Title: ARHGEF10L (Rho guanine nucleotide exchange factor 10 like) in Sus scrofa [A0A480QRR0]

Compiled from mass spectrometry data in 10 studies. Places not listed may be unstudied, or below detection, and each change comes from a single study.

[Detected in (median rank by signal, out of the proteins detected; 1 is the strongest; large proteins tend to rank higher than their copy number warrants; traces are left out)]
- liver; #2300 of 5600 (1 study)
- breast; #1500 of 2200 (1 study)
- cecum; #2200 of 3500 (1 study)
- lung; #3000 of 6100 (1 study)
- anterior pituitary cells; #3100 of 6400 (1 study)
- pancreas; #3100 of 6500 (2 studies, 2700 to 3600)
- pituitary gland; #3800 of 6400 (1 study)
- pancreatic ductal organoids; #5200 of 8300 (1 study)

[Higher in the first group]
- 6 months vs 0 months old, large-body Lijiang pigs, in longissimus dorsi muscle of large-body Lijiang pigs: 1.9x (n=3)